Compounds identified in river water dissolved organic matter sampled during a coastal study near Imperial Beach, California

River water was sampled in early 2020 as part of a study of ocean–air transport of compounds at Imperial Beach, California. Dissolved organic matter was concentrated on PPL solid-phase extraction resin and analysed by non-targeted liquid chromatography with tandem mass spectrometry in positive and negative ion modes. Compounds were named by matching fragment spectra to reference libraries, so identifications are putative.

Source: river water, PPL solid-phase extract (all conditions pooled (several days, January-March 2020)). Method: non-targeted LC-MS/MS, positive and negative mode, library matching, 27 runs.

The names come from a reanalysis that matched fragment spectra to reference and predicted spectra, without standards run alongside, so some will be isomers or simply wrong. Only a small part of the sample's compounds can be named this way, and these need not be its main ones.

- Bezafibrate; found in 25 of 27 runs
- Gabapentin; found in 23 of 27 runs
- Clonixin; found in 18 of 27 runs
- pyroGlu-Pro; found in 18 of 27 runs
- Losartan carboxylic acid; found in 15 of 27 runs
- 4-Acetamidoantipyrine; found in 12 of 27 runs
- 4-Aminoantipyrine; found in 12 of 27 runs
- Tyrosyl-proline; found in 12 of 27 runs
- Androsta-1,4-diene-3,17-dione; found in 11 of 27 runs
- Ethyl 3-(N-butylacetamido)propionate; found in 8 of 27 runs
- Flunixin; found in 8 of 27 runs
- 4-Formylaminoantipyrine; found in 5 of 27 runs
- gamma-Glutamylmethionine; found in 5 of 27 runs
- N,N'-Diacetylcadaverine; found in 5 of 27 runs
- 1-(3-Carboxypropyl)-3,7-dimethylxanthine; found in 4 of 27 runs
- Dihydroactinidiolide; found in 4 of 27 runs
- Phenylalanine; found in 3 of 27 runs
- cyclo(Tyr-Pro); found in 2 of 27 runs
- Dexpanthenol; found in 2 of 27 runs
- Glutamic acid gamma-methyl ester; found in 2 of 27 runs
- Pantothenic acid; found in 2 of 27 runs
- Phenylacetylglutamine; found in 2 of 27 runs

The matches are dominated by human and veterinary drug residues. These include three metabolites of the analgesic metamizole (4-aminoantipyrine, 4-acetamidoantipyrine and 4-formylaminoantipyrine), the anti-inflammatories clonixin and flunixin, bezafibrate, gabapentin and a losartan metabolite. The insect repellent IR3535 (ethyl 3-(N-butylacetamido)propionate) also appears, and together these point to a strong sewage influence on the river.